Title: Homo sapiens Disks large-associated protein 2 (DLGAP2)

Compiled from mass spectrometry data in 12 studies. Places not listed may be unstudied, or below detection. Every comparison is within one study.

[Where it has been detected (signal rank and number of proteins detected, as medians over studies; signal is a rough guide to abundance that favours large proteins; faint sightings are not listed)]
* prefrontal cortex | no. 1500 of 8500 (1 study)
* entorhinal cortex | no. 2000 of 4800 (1 study)
* white matter | no. 2400 of 6900 (1 study)
* temporal cortex | no. 2000 of 4800 (2 studies, 1900 to 2200)
* CA1 region of hippocampus | no. 2300 of 5300 (1 study)
* iPSC-derived dopaminergic neurons | no. 2900 of 8800 (1 study)
* perirhinal cortex | no. 2400 of 4900 (1 study)
* cerebral cortex | no. 2500 of 5500 (3 studies, 2300 to 3000)
* hippocampus | no. 2700 of 5300 (1 study)

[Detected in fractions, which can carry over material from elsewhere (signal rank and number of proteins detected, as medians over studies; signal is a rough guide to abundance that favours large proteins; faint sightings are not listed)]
* angular gyrus, sarkosyl-insoluble fraction | no. 460 of 7500 (1 study)
* brain, sarkosyl-insoluble fraction | no. 540 of 2500 (1 study)

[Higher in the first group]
* Ngn2-induced neurons (18 days) vs hiPSCs [human hiPSC-derived Ngn2-induced neurons vs human hiPSCs]: 4.9× (n=2)